# BZIP29 (bZIP transcription factor 29), Arabidopsis thaliana

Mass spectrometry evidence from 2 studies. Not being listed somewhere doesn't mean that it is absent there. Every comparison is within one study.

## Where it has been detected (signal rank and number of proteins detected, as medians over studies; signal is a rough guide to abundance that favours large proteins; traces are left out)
- whole plant  no. 3100 of 10000 (1 study)

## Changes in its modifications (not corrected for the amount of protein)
- S321 and/or S324 phosphorylation (Q8H1F0): phosphate vs phosphate-starved — Arabidopsis thaliana suspension cell cultures — quantified only in phosphate (n=4)
- S336 phosphorylation (Q8H1F0): phosphate vs phosphate-starved — Arabidopsis thaliana suspension cell cultures — 7.2-fold higher (n=4)